# Chlorocebus sabaeus DDX41 (DEAD-box helicase 41)

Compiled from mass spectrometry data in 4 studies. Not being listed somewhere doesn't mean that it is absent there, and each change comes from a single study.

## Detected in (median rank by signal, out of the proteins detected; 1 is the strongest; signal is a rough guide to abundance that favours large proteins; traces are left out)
- COS-7 cells | no. 2900 of 7900 (1 study)
- Vero E6 cells | no. 2400 of 5100 (2 studies, 2200 to 2500)
- Vero E6 cells (Chlorocebus sabaeus with Severe acute respiratory syndrome coronavirus 2) | no. 2400 of 4400 (3 studies, 2000 to 2500)